# Semi-polar metabolites in the heart of sham-operated mice (positive-mode LC-MS)

Mice underwent a sham abdominal operation, the control for cecal ligation and puncture sepsis, in which the cecum is handled but not ligated or punctured. They received saline and the carbapenem antibiotic imipenem/cilastatin as in the sepsis model, and were gavaged with drinking water as a vehicle. After 24 hours the animals were perfused with cold PBS and their hearts were extracted for semi-polar metabolites and analysed by reversed-phase LC-MS in positive ion mode.

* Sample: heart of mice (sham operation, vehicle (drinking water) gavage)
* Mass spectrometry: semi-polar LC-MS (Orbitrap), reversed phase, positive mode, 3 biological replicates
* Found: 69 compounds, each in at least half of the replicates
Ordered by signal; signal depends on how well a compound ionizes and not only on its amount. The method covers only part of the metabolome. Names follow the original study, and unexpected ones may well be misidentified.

* Carnitine
* CAR 2:0
* Creatine
* Nicotinamide
* Choline
* Prolylleucine
* Hypoxanthine
* Histidine
* Phosphocholine
* Betaine
* Pantothenic acid
* Inosine
* Arginine
* Proline
* Adenosine
* CAR 4:0
* Leucine
* Adenine
* CAR 3:0
* Tiglic acid
* Cytosine
* Spermine
* Alanine
* Cytidine
* N6,N6,N6-Trimethyllysine
* Thiamine
* Trimethylamine N-oxide
* Valylphenylalanine
* 3-Methylhistidine
* Isoleucine
* Glutathione disulfide
* GABA
* Isovalerylcarnitine or 2-Methylbutyroylcarnitine
* Pyroglutamic acid
* Methionine
* Ergothioneine
* Tyrosine
* Lysine
* CAR 5:1
* Leucylalanine
* S-Adenosylhomocysteine
* 2-Amino-3-methoxybenzoic acid
* Leu-Leu-Lys
* Tryptophan
* Xanthosine
* Riboflavin
* Guanosine
* Carnosine
* Alanyltyrosine
* 4-Guanidinobutyric acid
* Anserine
* AMP
* Asparagine
* S-Adenosylmethionine
* Glucosamine or Galactosamine
* Hypotaurine
* Val-Leu-Lys
* Methionine sulfoxide
* Pyridoxamine
* N-Acetylornithine
* Deoxycytidine
* N1-Methyl-2-pyridone-5-carboxamide
* Nicotinamide riboside
* IMP
* Purine
* 3-Methylxanthine
* Glycine
* Glutaric acid
* GMP

Free carnitine, acetylcarnitine and creatine lead the list, reflecting the heart's reliance on fatty acid oxidation and on the creatine–phosphocreatine energy buffer. Choline, phosphocholine and betaine are also prominent. Annotations rest on accurate mass and retention time and some isomers cannot be told apart, so names given as alternatives are ambiguous.